# Spindle assembly checkpoint component MAD3 (MAD3) in Saccharomyces cerevisiae

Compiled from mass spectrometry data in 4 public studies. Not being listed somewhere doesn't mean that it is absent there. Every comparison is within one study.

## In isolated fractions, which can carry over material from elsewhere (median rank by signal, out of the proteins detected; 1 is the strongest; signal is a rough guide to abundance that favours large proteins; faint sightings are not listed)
• cultured cells, chromatin  no. 1000 of 4600 (1 study)

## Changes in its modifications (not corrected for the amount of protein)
• S252 phosphorylation (P47074): rapamycin for 1 h vs untreated, in npr1 deletion cells [Saccharomyces cerevisiae cells grown in synthetic dextrose complete medium]: 1.6× higher (n=3)
• S268 phosphorylation (P47074): starvation vs exponential growth [Saccharomyces cerevisiae BY4741 cells]: 2.9× lower (n=2)
• S470 phosphorylation (P47074): nitrogen starvation vs exponential growth, wild type [Saccharomyces cerevisiae wild-type cells grown in synthetic dextrose complete medium]: 3.5× lower (n=6)
• S490 phosphorylation (P47074): nitrogen starvation vs exponential growth, wild type [Saccharomyces cerevisiae wild-type cells grown in synthetic dextrose complete medium]: 2.2× lower (n=6)
• T457 phosphorylation (P47074): nitrogen starvation vs exponential growth, wild type [Saccharomyces cerevisiae wild-type cells grown in synthetic dextrose complete medium]: 2× lower (n=6)
• T478 phosphorylation (P47074): rim15 deletion vs wild type, both treated with rapamycin for 1 h [Saccharomyces cerevisiae cells grown in synthetic dextrose complete medium]: 2.2× lower (n=3)